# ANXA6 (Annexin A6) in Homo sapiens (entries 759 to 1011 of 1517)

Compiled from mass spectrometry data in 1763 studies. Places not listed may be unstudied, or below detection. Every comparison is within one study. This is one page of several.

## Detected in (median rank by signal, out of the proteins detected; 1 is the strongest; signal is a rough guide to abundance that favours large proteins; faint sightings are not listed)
- HD-MB03 cells: #760 of 4300 (2 studies, 590 to 930)
- gastric tumor tissue: #450 of 1500 (1 study)
- Hs 766T cells: #530 of 2100 (1 study)
- striatum: #340 of 840 (1 study)
- HBLAK cells: #580 of 2400 (1 study)
- prostate cancer cells: #530 of 2000 (3 studies, 170 to 1100)
- jejunal enteroids: #980 of 6700 (1 study)
- skeletal muscle organoids: #360 of 920 (1 study)
- THP-1 cells (Homo sapiens with Mycobacterium marinum): #660 of 3100 (1 study)
- hTERT-BJ-5ta fibroblasts: #590 of 2300 (1 study)
- dental plaque (microbial community with Homo sapiens): #620 of 2500 (1 study)
- H1688 cells: #590 of 2200 (1 study)
- HK-2 cells: #880 of 4600 (2 studies, 640 to 1100)
- limbal epithelial stem cells: #830 of 4100 (1 study)
- bile: #580 of 2000 (2 studies, 540 to 630)
- EA.hy926 cells: #1200 of 7900 (2 studies, 980 to 1300)
- semen: #470 of 1300 (2 studies, 430 to 510)
- jejunal mucosa: #1100 of 6400 (1 study)
- feces: #330 of 610 (1 study)
- neurons: #1000 of 5800 (1 study)
- iPSC-derived dopaminergic neurons: #1300 of 8800 (1 study)
- MUTZ-3 cells: #880 of 4200 (1 study)
- gastric cancer cell lines: #1200 of 7500 (1 study)
- LM3 cells: #1000 of 5300 (1 study)
- SNU-475 cells: #440 of 1000 (1 study)
- embryo: #480 of 1200 (1 study)
- colon goblet cells: #1100 of 6800 (1 study)
- NCI-H23 cells: #1000 of 5400 (2 studies, 940 to 1100)
- HGEK-16 gingival keratinocytes (Homo sapiens with Aggregatibacter aphrophilus with Aggregatibacter actinomycetemcomitans): #810 of 3300 (1 study)
- HGEK-16 gingival keratinocytes (Homo sapiens with Aggregatibacter aphrophilus): #820 of 3300 (1 study)
- epidermis of skin equivalent: #860 of 3700 (1 study)
- OMM2.3 cells: #820 of 3300 (1 study)
- cervix: #300 of 460 (1 study)
- intervertebral disc (Homo sapiens with Mycobacterium tuberculosis): #530 of 1400 (1 study)
- KG-1a cells: #1100 of 6000 (1 study)
- dermal interstitial fluid: #530 of 1300 (1 study)
- CuFi-5 cells: #890 of 3700 (1 study)
- SEM cells: #1300 of 8100 (1 study)
- IMR-32 cells: #830 of 3200 (1 study)
- K562 cells: #1200 of 6900 (19 studies, middle half 810 to 2400)
- seminal plasma: #420 of 780 (1 study)
- EOL-1 cells: #1100 of 5900 (1 study)
- saliva: #410 of 770 (9 studies, middle half 350 to 530)
- HGEK-16 gingival keratinocytes (Homo sapiens with Aggregatibacter actinomycetemcomitans): #860 of 3300 (1 study)
- lung airway cells: #580 of 1500 (1 study)
- MCF7-TR cells: #540 of 1300 (1 study)
- small airway: #770 of 2600 (1 study)
- colon cancer cells: #1200 of 6100 (1 study)
- VCaP cells: #1200 of 6300 (2 studies, 920 to 1500)
- differentiated SH-SY5Y cells: #560 of 1300 (1 study)
- Hep3B2.1-7 cells: #1300 of 6600 (1 study)
- subplate: #450 of 830 (1 study)
- OVCAR-3 cells: #1500 of 8700 (2 studies, 1300 to 1600)
- SiHa cells: #600 of 1400 (1 study)
- A549 cells (Homo sapiens with Severe acute respiratory syndrome coronavirus 2): #1000 of 4100 (4 studies, 690 to 1400)
- urine: #760 of 2200 (5 studies, 220 to 1300)
- SW48 cells: #930 of 3400 (1 study)
- esophageal epithelium: #810 of 2500 (1 study)
- NCI-H1975 cells: #1200 of 5500 (2 studies, 1000 to 1400)
- HEL cells: #1200 of 5500 (1 study)
- LS174T cells: #1300 of 6000 (1 study)
- A549-ACE2 cells (Homo sapiens with Severe acute respiratory syndrome-related coronavirus): #1300 of 5700 (1 study)
- HGEK-16 gingival keratinocytes: #950 of 3100 (1 study)
- Huh7 cells (Homo sapiens with Poliovirus): #720 of 1800 (1 study)
- cortical neurons: #800 of 2200 (1 study)
- Huh7 cells (Homo sapiens with Dengue virus): #770 of 1800 (1 study)
- maternal-fetal contact region: #630 of 1200 (1 study)
- OCI-AML2 cells: #1300 of 5200 (2 studies, 150 to 2500)
- cultured breast cell line: #1500 of 6900 (1 study)
- PEO1 cells: #1500 of 6300 (1 study)
- HEK293T cells (Homo sapiens with Human immunodeficiency virus 1): #560 of 890 (1 study)
- SET-2 cells: #1500 of 5900 (1 study)
- MOLM-13 cells: #1700 of 7600 (2 studies, 850 to 2500)
- SW1710 cells: #980 of 2500 (1 study)
- MD55A3 cells: #1700 of 7700 (1 study)
- intervertebral disc: #730 of 1400 (1 study)
- OPM-2 cells: #1800 of 8100 (1 study)
- bronchial epithelial cells: #1400 of 4600 (2 studies, 460 to 2200)
- OECM-1 cells: #1600 of 6700 (1 study)
- B-ALL cells: #860 of 1800 (1 study)
- MCF10A cells: #1600 of 6400 (6 studies, 540 to 3400)
- amnion: #940 of 2100 (1 study)
- upper respiratory tract swabs (Homo sapiens with Severe acute respiratory syndrome coronavirus 2): #720 of 1200 (1 study)
- HCC1937 cells: #1300 of 4100 (1 study)
- Huh7 cells (Homo sapiens with Zika virus): #910 of 1800 (1 study)
- SCC61 cells: #1300 of 3300 (1 study)
- ileal surface epithelium: #730 of 1100 (1 study)
- low-grade serous ovarian cancer cells: #1300 of 3400 (1 study)
- MEG-01 cells: #1900 of 7300 (2 studies, 300 to 3600)
- LS1034 cells: #2100 of 7900 (1 study)
- SiHa cells (Homo sapiens with Human papillomavirus type 16): #1500 of 3900 (1 study)
- SQ20B cells: #1400 of 3200 (1 study)
- C-33 A cells: #890 of 1400 (1 study)
- LS180 cells: #2500 of 11000 (1 study)
- intestinal organoid monolayers (Homo sapiens with microbial community): #1900 of 6300 (1 study)
- H460 cells: #1700 of 4800 (2 studies, 1600 to 1800)
- epidermal keratinocytes: #1200 of 2600 (2 studies, 340 to 2100)
- mural thrombus: #1000 of 1700 (1 study)
- HCT-15 cells: #1900 of 5900 (2 studies, 1800 to 2000)
- jejunal enterocytes: #2000 of 6200 (1 study)
- BT-20 cells: #1900 of 6000 (2 studies, 1900 to 2000)
- intracellular in epithelial cells (Pseudomonas aeruginosa with Homo sapiens): #1700 of 4200 (1 study)
- SW620 cells: #2100 of 6800 (3 studies, 1600 to 2800)
- cortical plate: #1300 of 2600 (1 study)
- Huh1 cells: #2000 of 5900 (2 studies, 680 to 3300)
- tear fluid: #1500 of 3000 (5 studies, 440 to 1800)
- HBEC3-KT cells: #2000 of 4600 (1 study)
- platelets: #1700 of 3500 (3 studies, 900 to 2300)
- CFPAC-1 cells: #1300 of 2100 (1 study)
- HPAF-II cells: #1300 of 1900 (1 study)
- Capan-2 cells: #1800 of 3600 (2 studies, 1500 to 2000)
- OE33 cells: #1800 of 3700 (1 study)
- JHOC-5 cells: #2500 of 6900 (2 studies, 2500 to 2600)
- H1944 cells: #1600 of 2700 (1 study)
- JSQ-3 cells: #1800 of 3300 (1 study)
- pancreatic ductal adenocarcinoma xenograft (Homo sapiens with Mus musculus): #1800 of 2800 (1 study)
- stratum corneum: #2000 of 3500 (1 study)
- organotypic epidermis: #2800 of 6700 (1 study)
- blood platelets: #2100 of 3700 (2 studies, 1900 to 2300)
- HT-29 cells: #3400 of 9100 (3 studies, 790 to 3900)
- epidermis: #1800 of 2600 (1 study)
- epithelial cells: #1900 of 2900 (1 study)
- CHLA-266 cells: #1900 of 2700 (1 study)
- NIH:OVCAR-3 cells: #2600 of 4900 (1 study)
- HEL92.1.7 cells: #2800 of 5800 (1 study)
- H226 cells: #2100 of 3100 (1 study)
- KM12 cells: #2600 of 4300 (1 study)
- KM12C cells: #3500 of 6800 (1 study)
- CA1 region of hippocampus: #3300 of 5300 (1 study)
- skin organoid epidermis: #3900 of 7100 (1 study)
- GP2d cells: #3900 of 6200 (1 study)
- SaOS-2 cells: #4200 of 7000 (1 study)
- N/TERT-1 keratinocytes: #4500 of 6900 (1 study)
- EBC-1 cells: #4700 of 7100 (1 study)

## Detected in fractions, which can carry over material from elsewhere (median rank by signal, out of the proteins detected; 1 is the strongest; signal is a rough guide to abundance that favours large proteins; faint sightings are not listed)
- Ewing sarcoma xenograft tumors, plasma membrane (Homo sapiens with Mus musculus): #3 of 1800 (1 study)
- natural killer cells, extracellular vesicles: #2 of 700 (1 study)
- MT-2 cells, extracellular vesicles (Homo sapiens with human T-lymphotropic virus 1): #2 of 570 (1 study)
- CD4+ T cells, extracellular vesicles: #3 of 1000 (1 study)
- regulatory T cells, extracellular vesicles: #3 of 840 (1 study)
- myoblasts, membranes: #6 of 3000 (1 study)
- rhabdomyosarcoma cells, membranes: #8 of 4500 (1 study)
- C91/PL cells, virions (Homo sapiens with Human T-lymphotropic virus 1): #6 of 2100 (1 study)
- carotid atherosclerotic plaque, extracellular vesicles: #5 of 980 (2 studies, 4 to 6)
- aortic valve, extracellular vesicles: #5 of 900 (1 study)
- metastatic melanoma tissue, extracellular vesicles: #15 of 6000 (1 study)
- iPSC-derived astrocytes, extracellular vesicles: #12 of 3600 (1 study)
- PLB-985 cells, extracellular vesicles: #8 of 1500 (1 study)
- HEK293 cells, nucleus: #8 of 1200 (1 study)
- PLB-985 cells, extracellular vesicles (Homo sapiens with Aspergillus fumigatus): #9 of 1500 (1 study)
- HIPEC cells, extracellular vesicles (Homo sapiens with Human betaherpesvirus 5): #11 of 2300 (1 study)
- iPSC-derived astrocytes, extracellular vesicles (Homo sapiens with JC polyomavirus): #14 of 3600 (1 study)
- CD8+ T cells, extracellular vesicles: #6 of 580 (1 study)
- HIPEC cells, extracellular vesicles: #13 of 2200 (1 study)
- fibroblasts, cytosol (Homo sapiens with Murine respirovirus): #22 of 5900 (1 study)
- fibroblasts, cytosol: #23 of 6100 (1 study)
- dermal fibroblasts, microfibrils: #5 of 270 (1 study)
- spinal cord, synaptoneurosomes: #23 of 5500 (1 study)
- primary NK cells, extracellular vesicles: #13 of 1700 (1 study)
- retina, RIPA buffer extract: #24 of 4600 (1 study)
- skin fibroblasts, extracellular vesicles: #9 of 520 (1 study)
- HCT116 cells, extracellular vesicles: #17 of 1800 (1 study)
- cerebral cortex, synaptoneurosomes: #31 of 5400 (1 study)
- vascular smooth muscle cells, extracellular vesicles: #21 of 2300 (2 studies, 20 to 22)
- placental mesenchymal stromal cells, extracellular vesicles: #14 of 880 (1 study)
- brain white matter, myelin: #32 of 4600 (1 study)
- adipocytes, extracellular vesicles: #15 of 920 (1 study)
- white matter, extracellular vesicles: #30 of 3500 (1 study)
- MIA PaCa-2 cells, membranes: #25 of 2300 (1 study)
- IMR-90 cells, soluble fraction: #46 of 7100 (1 study)
- brain, extracellular vesicles: #27 of 2400 (2 studies, 23 to 31)
- MOLM-14 cells, extracellular vesicles: #30 of 2800 (1 study)
- angular gyrus, Sarkosyl-soluble fraction: #36 of 4000 (1 study)
- glioma cells, extracellular vesicles: #19 of 980 (1 study)
- SW480 cells, extracellular vesicles: #27 of 1600 (2 studies, 3 to 51)
- EBV B lymphoblastoid cells, cell surface: #35 of 2700 (1 study)
- LAPC-4 cells, extracellular vesicles: #51 of 5600 (1 study)
- SK-N-AS cells, plasma membrane: #45 of 4400 (1 study)
- trophectoderm stem cells, extracellular vesicles: #35 of 2300 (1 study)
- substantia nigra pars compacta, neuromelanin granules: #26 of 1200 (1 study)
- liver, microsomes: #47 of 3800 (1 study)
- retinal pigment epithelium, mitochondria-enriched fraction: #49 of 4100 (1 study)
- hippocampus, lysis buffer extract: #51 of 4300 (1 study)
- stromal vascular fraction, extracellular vesicles: #16 of 390 (1 study)
- retina, lysis buffer extract: #56 of 4400 (1 study)
- activated naive B cells, cytoplasm: #21 of 560 (1 study)
- dermis, salt-extractable matrix: #23 of 640 (1 study)
- cerebral cortex, microvessels: #72 of 6100 (1 study)
- neutrophils, cytosol: #30 of 980 (2 studies, 26 to 34)
- Jurkat cells, extracellular vesicles: #56 of 3100 (2 studies, 31 to 81)
- umbilical vein endothelial cells, mitochondria (Homo sapiens with Acinetobacter baumannii): #53 of 2600 (1 study)
- glomerulus, cellular fraction: #52 of 2300 (1 study)
- foreskin fibroblasts, cytoplasm: #86 of 5900 (1 study)
- trophectoderm stem cells, cell surface: #37 of 1000 (1 study)
- prefrontal cortex, large extracellular vesicles: #38 of 1100 (1 study)
- YTS-1 cells, extracellular vesicles: #24 of 410 (1 study)
- engineered vascular tissue, soluble extract: #110 of 8100 (1 study)
- MRC-5 cells, membranes: #51 of 1800 (2 studies, 33 to 69)
- breast adipose tissue, extracellular vesicles: #57 of 2300 (1 study)
- fibroblasts, mitochondria-enriched membranes: #67 of 3100 (1 study)
- MDA-MB-231 cells, sheddome supernatant: #55 of 2100 (1 study)
- HEK293T cells, extracellular vesicles: #60 of 2300 (4 studies, 13 to 85)
- U937 cells, culture medium: #57 of 2100 (1 study)
- kidney organoids, cellular fraction: #81 of 4100 (1 study)
- prefrontal cortex, small extracellular vesicles: #29 of 510 (1 study)
- TOM-1 cells, cell surface: #62 of 2300 (1 study)
- MDA-MB-231 cells, cytosol: #86 of 4200 (1 study)
- brain microvessels, microvessels: #54 of 1600 (1 study)
- NGP cells, plasma membrane: #100 of 5500 (1 study)
- brain microvascular endothelial cells, extracellular vesicles (Homo sapiens with Escherichia coli): #47 of 1200 (1 study)
- MCF7 cells, membrane and organelle fraction: #58 of 1800 (1 study)
- PC-3 cells, extracellular vesicles: #46 of 1000 (3 studies, 35 to 81)
- skin, cellular extract: #56 of 1500 (1 study)
- virions (Human betaherpesvirus 5 with Homo sapiens): #70 of 2300 (2 studies, 38 to 100)
- Brodmann area 39 cortex, sarkosyl-insoluble fraction: #52 of 1200 (1 study)
- fibroblasts, virions (human cytomegalovirus with Homo sapiens): #30 of 400 (1 study)
- iPSC-derived cortical neurons, insoluble fraction: #86 of 3200 (1 study)
- omentum, extracellular matrix: #41 of 730 (1 study)
- BV-173 cells, cell surface: #76 of 2500 (1 study)
- kidney tubulointerstitium, cellular fraction: #69 of 2000 (1 study)
- HT-29 cells, extracellular vesicles: #75 of 2300 (1 study)
- NB-EBC1 cells, plasma membrane: #110 of 5000 (1 study)
- MDA-MB-231 cells, extracellular vesicles: #61 of 1500 (8 studies, middle half 26 to 96)
- lung, soluble fraction: #76 of 2300 (1 study)
- MOLM-13 cells, mitochondria: #73 of 2100 (1 study)
- CD4+ T cells, cell surface: #33 of 420 (1 study)
- MM.1S cells, cell surface: #89 of 2900 (1 study)
- aorta, anion exchange late peak: #57 of 1200 (1 study)
- bronchoalveolar lavage fluid, depleted of abundant proteins: #68 of 1700 (1 study)
- stomach, ultrafiltrate below 10 kDa: #69 of 1700 (1 study)
- breast fibroblasts, extracellular vesicles: #57 of 1100 (1 study)
- engineered vascular tissue, ECM-enriched extract (guanidine): #150 of 7800 (1 study)
- angular gyrus, sarkosyl-insoluble fraction: #150 of 7500 (1 study)
- HEK293 cells, soluble fraction: #120 of 4300 (1 study)
- MCF7 cells, extracellular vesicles: #55 of 940 (3 studies, 37 to 320)
- endothelial cells, soluble fraction: #43 of 530 (1 study)
- PC-3 cells, membranes: #130 of 4600 (1 study)
- Jurkat cells, nucleus: #82 of 1900 (1 study)
- frontal cortex, aggregate-depleted supernatant: #74 of 1500 (1 study)
- saliva, extracellular vesicles: #57 of 900 (2 studies, 47 to 67)
- 786-O cells, extracellular vesicles: #50 of 690 (1 study)
- LNCaP cells, extracellular vesicles: #120 of 3800 (1 study)
- aorta, whole extract: #68 of 1200 (1 study)
- L363 cells, cell surface: #110 of 3000 (1 study)
- placenta, extracellular matrix: #67 of 1100 (1 study)
- kidney organoids, extracellular matrix: #120 of 3500 (1 study)
- aorta, anion exchange early peak: #72 of 1200 (1 study)
- stem cells from human exfoliated deciduous teeth, culture medium: #97 of 2100 (1 study)
- liver, low-speed pellet: #130 of 3600 (1 study)
- HEK293T cells, microsomes: #170 of 6400 (1 study)
- HF-TERT fibroblasts, cell surface (Homo sapiens with human cytomegalovirus): #88 of 1700 (1 study)
- SK-BR-3 cells, membranes: #110 of 2500 (1 study)
- cancer-associated fibroblasts, culture medium: #140 of 4100 (1 study)
- glioblastoma cells, mitochondria-associated membranes: #200 of 7500 (1 study)